Cationic metabolite changes after tamoxifen activation of FOXO1-ER in mouse C2C12 myoblasts

FOXO1 is a forkhead transcription factor that is held in check by insulin–Akt signalling and helps shift energy metabolism during fasting. Here C2C12 myoblasts expressing a FOXO1–estrogen receptor fusion were treated with tamoxifen for 24 h to switch the fusion on, and were compared with vehicle-treated cells of the same line. Positively charged metabolites were measured by capillary electrophoresis time-of-flight mass spectrometry.

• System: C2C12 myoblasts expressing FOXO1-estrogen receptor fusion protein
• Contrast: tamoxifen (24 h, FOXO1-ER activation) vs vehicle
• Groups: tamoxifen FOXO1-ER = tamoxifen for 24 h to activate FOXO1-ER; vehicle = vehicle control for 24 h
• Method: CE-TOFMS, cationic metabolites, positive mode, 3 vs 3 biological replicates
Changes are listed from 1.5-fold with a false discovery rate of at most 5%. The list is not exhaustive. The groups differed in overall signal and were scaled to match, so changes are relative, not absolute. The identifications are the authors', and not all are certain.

Of 59 compounds tested, 3 were higher and 6 lower in “tamoxifen FOXO1-ER” than in “vehicle”.

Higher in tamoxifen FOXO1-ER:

| molecule | fold | consistent replicates |
| --- | --- | --- |
| N-Acetylserine | 2.5× | 3/3 |
| Choline | 1.7× | 3/3 |
| Ethanolamine | 1.7× | 3/3 |

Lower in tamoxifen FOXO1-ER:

| molecule | fold | consistent replicates |
| --- | --- | --- |
| Guanidoacetic acid | 1.8× | 3/3 |
| Tryptophan | 1.6× | 3/3 |
| Tyrosine | 1.6× | 3/3 |
| Ornithine | 1.6× | 3/3 |
| Arginine | 1.6× | 3/3 |
| Cystathionine or Hypotaurine | 1.6× | 3/3 |

Most of the changed metabolites are lower after activation, including arginine, ornithine, guanidoacetic acid, tyrosine and tryptophan. This fits increased use of amino acids as fuel. Choline and ethanolamine, the head-group precursors of membrane phospholipids, are higher. There was no tamoxifen-treated control lacking the fusion, so some changes could come from the drug itself rather than from FOXO1.